Title: MMS19 – MMS19 nucleotide excision repair protein homolog in Arabidopsis thaliana

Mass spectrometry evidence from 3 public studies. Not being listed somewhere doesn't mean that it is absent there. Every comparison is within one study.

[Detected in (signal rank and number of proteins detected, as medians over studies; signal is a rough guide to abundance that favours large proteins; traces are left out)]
- whole plant; no. 3300 of 7700 (2 studies, 2800 to 3800)
- seedling; no. 4000 of 6100 (1 study)

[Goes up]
- Arabidopsis thaliana plants; nitrogen starvation vs control with nitrogen, in atg8 nine-gene mutant: 5.7-fold (n=4)